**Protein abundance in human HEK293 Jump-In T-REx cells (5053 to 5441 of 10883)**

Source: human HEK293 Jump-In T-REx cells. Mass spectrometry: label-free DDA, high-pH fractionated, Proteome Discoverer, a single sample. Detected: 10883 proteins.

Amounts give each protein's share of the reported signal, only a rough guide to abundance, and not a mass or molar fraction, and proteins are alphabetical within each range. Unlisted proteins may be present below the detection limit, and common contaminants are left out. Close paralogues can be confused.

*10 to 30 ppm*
• ABAT, 4-aminobutyrate aminotransferase, mitochondrial
• ABCA3, Phospholipid-transporting ATPase ABCA3
• ABCD1, ATP-binding cassette sub-family D member 1
• ACADS, Short-chain specific acyl-CoA dehydrogenase, mitochondrial
• ACP2, Lysosomal acid phosphatase
• ACP6, Lysophosphatidic acid phosphatase type 6
• ACTA2, Actin, aortic smooth muscle
• ADAMTS1, A disintegrin and metalloproteinase with thrombospondin motifs 1
• ADARB1, Double-stranded RNA-specific editase 1
• AGAP1, Arf-GAP with GTPase, ANK repeat and PH domain-containing protein 1
• AGGF1, Angiogenic factor with G patch and FHA domains 1
• AGPAT5, 1-acyl-sn-glycerol-3-phosphate acyltransferase epsilon
• ALDH1A3, Retinaldehyde dehydrogenase 3
• ALG11, GDP-Man:Man(3)GlcNAc(2)-PP-Dol alpha-1,2-mannosyltransferase
• AMDHD2, N-acetylglucosamine-6-phosphate deacetylase
• ANKRD13A, Ankyrin repeat domain-containing protein 13A
• AP1S1, AP-1 complex subunit sigma-1A
• AP4E1, AP-4 complex subunit epsilon-1
• APOOL, MICOS complex subunit MIC27
• ARGLU1, Arginine and glutamate-rich protein 1
• ARHGEF10, Rho guanine nucleotide exchange factor 10
• ARHGEF17, Rho guanine nucleotide exchange factor 17
• ARHGEF28, Rho guanine nucleotide exchange factor 28
• ARID4A, AT-rich interactive domain-containing protein 4A
• ARID5B, AT-rich interactive domain-containing protein 5B
• ARL8B, ADP-ribosylation factor-like protein 8B
• ARVCF, Splicing regulator ARVCF
• ASXL2, Putative Polycomb group protein ASXL2
• ATAD2B, ATPase family AAA domain-containing protein 2B
• ATP9A, Probable phospholipid-transporting ATPase IIA
• ATRN, Attractin
• AUTS2, Autism susceptibility gene 2 protein
• AVEN, Cell death regulator Aven
• BAZ2B, Bromodomain adjacent to zinc finger domain protein 2B
• BBLN, Bublin coiled-coil protein
• BCL10, B-cell lymphoma/leukemia 10
• BCL7A, B-cell CLL/lymphoma 7 protein family member A
• BLTP2, Bridge-like lipid transfer protein family member 2
• BRCA2, Breast cancer type 2 susceptibility protein
• BRI3, Membrane protein BRI3
• BRI3BP, BRI3-binding protein
• C15orf39, Uncharacterized protein C15orf39
• C1orf52, UPF0690 protein C1orf52
• C2orf69, Mitochondrial protein C2orf69
• CACHD1, VWFA and cache domain-containing protein 1
• CASP9, Caspase-9
• CBR4, 3-oxoacyl-[acyl-carrier-protein] reductase
• CC2D2A, Coiled-coil and C2 domain-containing protein 2A
• CCND1, G1/S-specific cyclin-D1
• CCPG1, Cell cycle progression protein 1
• CCS, Copper chaperone for superoxide dismutase
• CD63, CD63 antigen
• CDAN1, Codanin-1
• CDC45, Cell division control protein 45 homolog
• CDH1, Cadherin-1
• CDIPT, CDP-diacylglycerol--inositol 3-phosphatidyltransferase
• CEP135, Centrosomal protein of 135 kDa
• CEP72, Centrosomal protein of 72 kDa
• CEP78, Centrosomal protein of 78 kDa
• CEP97, Centrosomal protein of 97 kDa
• CFAP97, Cilia- and flagella-associated protein 97
• CHCHD6, MICOS complex subunit MIC25
• CHDH, Choline dehydrogenase, mitochondrial
• CHMP4C, Charged multivesicular body protein 4c
• CHST14, Carbohydrate sulfotransferase 14
• CIAO2A, Cytosolic iron-sulfur assembly component 2A
• CIC, Protein capicua homolog
• CLN5, Bis(monoacylglycero)phosphate synthase CLN5
• CNNM1, Metal transporter CNNM1
• COL6A1, Collagen alpha-1(VI) chain
• COMMD5, COMM domain-containing protein 5
• COQ7, NADPH-dependent 3-demethoxyubiquinone 3-hydroxylase, mitochondrial
• CPNE7, Copine-7
• CREB1, Cyclic AMP-responsive element-binding protein 1
• CTU2, Cytoplasmic tRNA 2-thiolation protein 2
• CYBA, Cytochrome b-245 light chain
• D2HGDH, D-2-hydroxyglutarate dehydrogenase, mitochondrial
• DCAF11, DDB1- and CUL4-associated factor 11
• DCAF5, DDB1- and CUL4-associated factor 5
• DCP2, m7GpppN-mRNA hydrolase
• DCTD, Deoxycytidylate deaminase
• DENND10, DENN domain-containing protein 10
• DMXL2, DmX-like protein 2
• DNAJC17, DnaJ homolog subfamily C member 17
• DNAJC6, Auxilin
• DNTTIP1, Deoxynucleotidyltransferase terminal-interacting protein 1
• DOT1L, Histone-lysine N-methyltransferase, H3 lysine-79 specific
• DPH1, 2-(3-amino-3-carboxypropyl)histidine synthase subunit 1
• DPP8, Dipeptidyl peptidase 8
• DPY19L3, Protein C-mannosyl-transferase DPY19L3
• DYNC2I2, Cytoplasmic dynein 2 intermediate chain 2
• DYNLT1, Dynein light chain Tctex-type 1
• ECSIT, Evolutionarily conserved signaling intermediate in Toll pathway, mitochondrial
• EFR3A, Protein EFR3 homolog A
• EIF1AD, Probable RNA-binding protein EIF1AD
• EIF2AK3, Eukaryotic translation initiation factor 2-alpha kinase 3
• ELP6, Elongator complex protein 6
• EMB, Embigin
• EMSY, BRCA2-interacting transcriptional repressor EMSY
• ENPEP, Glutamyl aminopeptidase
• EPDR1, Mammalian ependymin-related protein 1
• EPG5, Ectopic P granules protein 5 homolog
• EPHA1, Ephrin type-A receptor 1
• EPHA4, Ephrin type-A receptor 4
• ERAP2, Endoplasmic reticulum aminopeptidase 2
• ERCC5, DNA excision repair protein ERCC-5
• ESRP2, Epithelial splicing regulatory protein 2
• EVI5, Ecotropic viral integration site 5 protein homolog
• FAAP20, Fanconi anemia core complex-associated protein 20
• FAM120C, Constitutive coactivator of PPAR-gamma-like protein 2
• FAM193A, Protein FAM193A
• FBXL3, F-box/LRR-repeat protein 3
• FBXO28, F-box only protein 28
• FBXW9, F-box/WD repeat-containing protein 9
• FCF1, rRNA-processing protein FCF1 homolog
• FEM1B, Protein fem-1 homolog B
• FER, Tyrosine-protein kinase Fer
• FHL3, Four and a half LIM domains protein 3
• FIS1, Mitochondrial fission 1 protein
• FKRP, Ribitol 5-phosphate transferase FKRP
• FUCA1, Tissue alpha-L-fucosidase
• FUT8, Alpha-(1,6)-fucosyltransferase
• GLRX2, Glutaredoxin-2, mitochondrial
• GM2A, Ganglioside GM2 activator
• GMIP, GEM-interacting protein
• GNG10, Guanine nucleotide-binding protein G(I)/G(S)/G(O) subunit gamma-10
• GNPDA2, Glucosamine-6-phosphate deaminase 2
• GPRC5A, Retinoic acid-induced protein 3
• GRPEL2, GrpE protein homolog 2, mitochondrial
• GTF2H1, General transcription factor IIH subunit 1
• HCFC2, Host cell factor 2
• HECA, Headcase protein homolog
• HMGXB4, HMG domain-containing protein 4
• HSD17B7, 3-keto-steroid reductase/17-beta-hydroxysteroid dehydrogenase 7
• HSD17B8, (3R)-3-hydroxyacyl-CoA dehydrogenase
• HYPK, Huntingtin-interacting protein K
• ICE1, Little elongation complex subunit 1
• ICE2, Little elongation complex subunit 2
• INPP5A, Inositol polyphosphate-5-phosphatase A
• IQCB1, IQ calmodulin-binding motif-containing protein 1
• ITFG2, KICSTOR complex protein ITFG2
• JAGN1, Protein jagunal homolog 1
• KANSL2, KAT8 regulatory NSL complex subunit 2
• KDM4B, Lysine-specific demethylase 4B
• KHNYN, Protein KHNYN
• KLHL15, Kelch-like protein 15
• KLHL22, Kelch-like protein 22
• KLHL42, Kelch-like protein 42
• KMT2C, Histone-lysine N-methyltransferase 2C
• KRIT1, Krev interaction trapped protein 1
• LAMA3, Laminin subunit alpha-3
• LAMTOR3, Ragulator complex protein LAMTOR3
• LDB1, LIM domain-binding protein 1
• LIG4, DNA ligase 4
• LMTK2, Serine/threonine-protein kinase LMTK2
• LPXN, Leupaxin
• LRCH1, Leucine-rich repeat and calponin homology domain-containing protein 1
• LZTR1, Leucine-zipper-like transcriptional regulator 1
• MADD, MAP kinase-activating death domain protein
• MAGI1, Membrane-associated guanylate kinase, WW and PDZ domain-containing protein 1
• MAGT1, Dolichyl-diphosphooligosaccharide--protein glycosyltransferase subunit MAGT1
• MAML1, Mastermind-like protein 1
• MAP3K2, Mitogen-activated protein kinase kinase kinase 2
• MARF1, Meiosis regulator and mRNA stability factor 1
• MAST2, Microtubule-associated serine/threonine-protein kinase 2
• MAX, Protein max
• MCUB, Calcium uniporter regulatory subunit MCUb, mitochondrial
• MECOM, Histone-lysine N-methyltransferase MECOM
• MED18, Mediator of RNA polymerase II transcription subunit 18
• MED29, Mediator of RNA polymerase II transcription subunit 29
• MED4, Mediator of RNA polymerase II transcription subunit 4
• MEIOC, Meiosis-specific coiled-coil domain-containing protein MEIOC
• METTL14, N(6)-adenosine-methyltransferase non-catalytic subunit METTL14
• METTL5, rRNA N(6)-adenosine-methyltransferase METTL5
• MFGE8, Lactadherin
• MIS18BP1, Mis18-binding protein 1
• MLF2, Myeloid leukemia factor 2
• MLLT1, Protein ENL
• MLLT10, Protein AF-10
• MLYCD, Malonyl-CoA decarboxylase, mitochondrial
• MMACHC, Cyanocobalamin reductase / alkylcobalamin dealkylase
• MOCS3, Adenylyltransferase and sulfurtransferase MOCS3
• MTHFR, Methylenetetrahydrofolate reductase (NADPH)
• MTMR2, Phosphatidylinositol-3,5-bisphosphate 3-phosphatase MTMR2
• MTRR, Methionine synthase reductase
• MUC2, Mucin-2
• MUC5AC, Mucin-5AC
• NCK2, Cytoplasmic protein NCK2
• NCS1, Neuronal calcium sensor 1
• NDOR1, NADPH-dependent diflavin oxidoreductase 1
• NDRG2, Protein NDRG2
• NEPRO, Nucleolus and neural progenitor protein
• NEXN, Nexilin
• NFYA, Nuclear transcription factor Y subunit alpha
• NHEJ1, Non-homologous end-joining factor 1
• NID1, Nidogen-1
• NKIRAS1, NF-kappa-B inhibitor-interacting Ras-like protein 1
• NKTR, NK-tumor recognition protein
• NMT2, Glycylpeptide N-tetradecanoyltransferase 2
• NOS1AP, Carboxyl-terminal PDZ ligand of neuronal nitric oxide synthase protein
• NOVA2, RNA-binding protein Nova-2
• NRDE2, Nuclear exosome regulator NRDE2
• NRF1, Nuclear respiratory factor 1
• NSL1, Kinetochore-associated protein NSL1 homolog
• NSMCE2, E3 SUMO-protein ligase NSE2
• NT5E, 5'-nucleotidase
• NUDT3, Diphosphoinositol polyphosphate phosphohydrolase 1
• NUDT8, Mitochondrial coenzyme A diphosphatase NUDT8
• NUFIP1, FMR1-interacting protein NUFIP1
• NUMBL, Numb-like protein
• OMA1, Metalloendopeptidase OMA1, mitochondrial
• OSGEPL1, tRNA N6-adenosine threonylcarbamoyltransferase, mitochondrial
• OTULINL, Inactive ubiquitin thioesterase OTULINL
• P3H2, Prolyl 3-hydroxylase 2
• PALM, Paralemmin-1
• PALMD, Palmdelphin
• PAN2, PAN2-PAN3 deadenylation complex catalytic subunit PAN2
• PARP9, Protein mono-ADP-ribosyltransferase PARP9
• PARS2, Probable proline--tRNA ligase, mitochondrial
• PCDHB11, Protocadherin beta-11
• PDE3B, cGMP-inhibited 3',5'-cyclic phosphodiesterase 3B
• PDE6D, Retinal rod rhodopsin-sensitive cGMP 3',5'-cyclic phosphodiesterase subunit delta
• PDLIM2, PDZ and LIM domain protein 2
• PDRG1, p53 and DNA damage-regulated protein 1
• PEA15, Astrocytic phosphoprotein PEA-15
• PEX16, Peroxisomal membrane protein PEX16
• PHC3, Polyhomeotic-like protein 3
• PHF20L1, PHD finger protein 20-like protein 1
• PIAS2, E3 SUMO-protein ligase PIAS2
• PIGG, GPI ethanolamine phosphate transferase 2, catalytic subunit
• PIK3R2, Phosphatidylinositol 3-kinase regulatory subunit beta
• PINX1, PIN2/TERF1-interacting telomerase inhibitor 1
• PKMYT1, Membrane-associated tyrosine- and threonine-specific cdc2-inhibitory kinase
• PKP3, Plakophilin-3
• PLBD1, Phospholipase B-like 1
• PLCL2, Inactive phospholipase C-like protein 2
• PLEKHG3, Pleckstrin homology domain-containing family G member 3
• PLSCR1, Phospholipid scramblase 1
• PMF1, Polyamine-modulated factor 1
• POGK, Pogo transposable element with KRAB domain
• POLR1D, DNA-directed RNA polymerases I and III subunit RPAC2
• POP4, Ribonuclease P protein subunit p29
• PPFIBP2, Liprin-beta-2
• PPIP5K1, Inositol hexakisphosphate and diphosphoinositol-pentakisphosphate kinase 1
• PPL, Periplakin
• PPP1R3D, Protein phosphatase 1 regulatory subunit 3D
• PPP2R5C, Serine/threonine-protein phosphatase 2A 56 kDa regulatory subunit gamma isoform
• PPT2, Lysosomal thioesterase PPT2
• PROSER2, Proline and serine-rich protein 2
• PSMG4, Proteasome assembly chaperone 4
• PSRC1, Proline/serine-rich coiled-coil protein 1
• PTER, N-acetyltaurine hydrolase
• PTP4A1, Protein tyrosine phosphatase type IVA 1
• PTPN3, Tyrosine-protein phosphatase non-receptor type 3
• PTPRG, Receptor-type tyrosine-protein phosphatase gamma
• PXK, PX domain-containing protein kinase-like protein
• QPCTL, Glutaminyl-peptide cyclotransferase-like protein
• RAB43, Ras-related protein Rab-43
• RAC3, Ras-related C3 botulinum toxin substrate 3
• RAD1, Cell cycle checkpoint protein RAD1
• RAD17, Cell cycle checkpoint protein RAD17
• RAD54L2, Helicase ARIP4
• RANBP10, Ran-binding protein 10
• RAPGEF2, Rap guanine nucleotide exchange factor 2
• RARS2, Probable arginine--tRNA ligase, mitochondrial
• RASA3, Ras GTPase-activating protein 3
• RASSF8, Ras association domain-containing protein 8
• RC3H1, Roquin-1
• REEP2, Receptor expression-enhancing protein 2
• REEP4, Receptor expression-enhancing protein 4
• RELL1, RELT-like protein 1
• RFLNB, Refilin-B
• RIDA, 2-iminobutanoate/2-iminopropanoate deaminase
• RILPL1, RILP-like protein 1
• RMC1, Regulator of MON1-CCZ1 complex
• RNASEH1, Ribonuclease H1
• ROBO1, Roundabout homolog 1
• RPIA, Ribose-5-phosphate isomerase
• RPS6KA4, Ribosomal protein S6 kinase alpha-4
• RPUSD4, Pseudouridylate synthase RPUSD4, mitochondrial
• RSRC2, Arginine/serine-rich coiled-coil protein 2
• RXRB, Retinoic acid receptor RXR-beta
• SAP30, Histone deacetylase complex subunit SAP30
• SATB1, DNA-binding protein SATB1
• SAV1, Protein salvador homolog 1
• SCFD2, Sec1 family domain-containing protein 2
• SCPEP1, Retinoid-inducible serine carboxypeptidase
• SCRN2, Secernin-2
• SEC61A1, Protein transport protein Sec61 subunit alpha isoform 1
• SENP6, Sentrin-specific protease 6
• SGF29, SAGA-associated factor 29
• SH2D4A, SH2 domain-containing protein 4A
• SH3BGRL2, SH3 domain-binding glutamic acid-rich-like protein 2
• SH3D19, SH3 domain-containing protein 19
• SH3GL2, Endophilin-A1
• SH3GL3, Endophilin-A3
• SHROOM1, Protein Shroom1
• SIAE, Sialate O-acetylesterase
• SIK3, Serine/threonine-protein kinase SIK3
• SIL1, Nucleotide exchange factor SIL1
• SLC12A4, Solute carrier family 12 member 4
• SLC19A1, Reduced folate transporter
• SLC1A3, Excitatory amino acid transporter 1
• SLC25A15, Mitochondrial ornithine transporter 1
• SLC25A22, Mitochondrial glutamate carrier 1
• SLC38A10, Solute carrier family 38 member 10
• SLC39A14, Metal cation symporter ZIP14
• SLC6A8, Sodium- and chloride-dependent creatine transporter 1
• SLFN5, Schlafen family member 5
• SMAD5, Mothers against decapentaplegic homolog 5
• SMTN, Smoothelin
• SMYD4, Protein-lysine N-methyltransferase SMYD4
• SNIP1, Smad nuclear-interacting protein 1
• SNRNP27, U4/U6.U5 small nuclear ribonucleoprotein 27 kDa protein
• SNRPF, Small nuclear ribonucleoprotein F
• SNX33, Sorting nexin-33
• SNX7, Sorting nexin-7
• SPG7, Mitochondrial inner membrane m-AAA protease component paraplegin
• SREBF2, Sterol regulatory element-binding protein 2
• ST6GAL1, Beta-galactoside alpha-2,6-sialyltransferase 1
• STAT5B, Signal transducer and activator of transcription 5B
• STK11, Serine/threonine-protein kinase STK11
• STXBP4, Syntaxin-binding protein 4
• SUPT7L, STAGA complex 65 subunit gamma
• SURF1, Surfeit locus protein 1
• SV2A, Synaptic vesicle glycoprotein 2A
• SYTL4, Synaptotagmin-like protein 4
• SZRD1, SUZ RNA-binding domain-containing
• TAF9, Transcription initiation factor TFIID subunit 9
• TAGLN, Transgelin
• TANK, TRAF family member-associated NF-kappa-B activator
• TAP2, Antigen peptide transporter 2
• TARS3, Threonine--tRNA ligase 2, cytoplasmic
• TBC1D2, TBC1 domain family member 2A
• TCEAL4, Transcription elongation factor A protein-like 4
• TENT4B, Terminal nucleotidyltransferase 4B
• TGOLN2, Trans-Golgi network integral membrane protein 2
• TINF2, TERF1-interacting nuclear factor 2
• TLE5, TLE family member 5
• TMEM11, Transmembrane protein 11, mitochondrial
• TMEM115, Transmembrane protein 115
• TMEM126A, Transmembrane protein 126A
• TMEM160, Transmembrane protein 160
• TMEM245, Transmembrane protein 245
• TMT1B, Thiol S-methyltransferase TMT1B
• TMUB1, Transmembrane and ubiquitin-like domain-containing protein 1
• TMUB2, Transmembrane and ubiquitin-like domain-containing protein 2
• TNFRSF10B, Tumor necrosis factor receptor superfamily member 10B
• TRAPPC1, Trafficking protein particle complex subunit 1
• TRIM14, Tripartite motif-containing protein 14
• TRIM21, E3 ubiquitin-protein ligase TRIM21
• TRIM27, Zinc finger protein RFP
• TRIM3, Tripartite motif-containing protein 3
• TRIM56, E3 ubiquitin-protein ligase TRIM56
• TRNAU1AP, tRNA selenocysteine 1-associated protein 1
• TSC22D4, TSC22 domain family protein 4
• TSR3, 18S rRNA aminocarboxypropyltransferase
• TUBB3, Tubulin beta-3 chain
• TXNL4A, Thioredoxin-like protein 4A
• TYMP, Thymidine phosphorylase
• UBP1, Upstream-binding protein 1
• UQCRFS1, Cytochrome b-c1 complex subunit Rieske, mitochondrial
• USP33, Ubiquitin carboxyl-terminal hydrolase 33
• USP6NL, USP6 N-terminal-like protein
• VANGL1, Vang-like protein 1
• VEZT, Vezatin
• VHL, von Hippel-Lindau disease tumor suppressor
• WDR54, WD repeat-containing protein 54
• WDR59, GATOR2 complex protein WDR59
• WDR76, WD repeat-containing protein 76
• WDR83, WD repeat domain-containing protein 83
• WIPI2, WD repeat domain phosphoinositide-interacting protein 2
• XRCC3, DNA repair protein XRCC3
• YIPF4, Protein YIPF4
• YIPF5, Protein YIPF5
• ZBTB7A, Zinc finger and BTB domain-containing protein 7A
• ZFAND6, AN1-type zinc finger protein 6
• ZFPL1, Zinc finger protein-like 1
• ZKSCAN1, Zinc finger protein with KRAB and SCAN domains 1
• ZNF185, Zinc finger protein 185
• ZNF267, Zinc finger protein 267
• ZNF354A, Zinc finger protein 354A
• ZNF483, Zinc finger protein 483
• ZNF507, Zinc finger protein 507
• ZNF646, Zinc finger protein 646
• ZNF703, Zinc finger protein 703
• ZNF706, Zinc finger protein 706
• ZNHIT2, Zinc finger HIT domain-containing protein 2
• ZWILCH, Protein zwilch homolog